== Equus caballus A0A1S6YBX5 Galectin ==

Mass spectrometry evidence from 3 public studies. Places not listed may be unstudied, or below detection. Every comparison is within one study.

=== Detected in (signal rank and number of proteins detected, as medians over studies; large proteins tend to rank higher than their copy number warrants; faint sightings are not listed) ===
yolk sac fluid  no. 65 of 660 (1 study)
synovial fluid  no. 110 of 670 (1 study)

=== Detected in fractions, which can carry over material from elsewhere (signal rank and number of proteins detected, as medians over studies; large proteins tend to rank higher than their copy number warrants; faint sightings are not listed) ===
superficial digital flexor tendon, fascicles  no. 24 of 230 (1 study)
superficial digital flexor tendon, interfascicular matrix  no. 47 of 370 (1 study)